# 3-Hydroxynorvaline

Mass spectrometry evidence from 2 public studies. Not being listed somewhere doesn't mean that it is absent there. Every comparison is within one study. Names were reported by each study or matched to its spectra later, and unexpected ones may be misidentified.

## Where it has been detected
- cultured cells (Eggerthella lenta) [1 study]
- cultured cells (Fusobacterium nucleatum) [1 study]
- cultured cells (Veillonella parvula) [1 study]
- feces (microbial community with Homo sapiens) [1 study]

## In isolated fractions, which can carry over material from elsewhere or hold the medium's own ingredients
- cultured cells, culture medium (Veillonella parvula) [1 study]

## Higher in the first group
- lactate plus nitrate vs nitrate alone [Veillonella parvula cells grown anaerobically in SK medium]: 6.6× (n=3)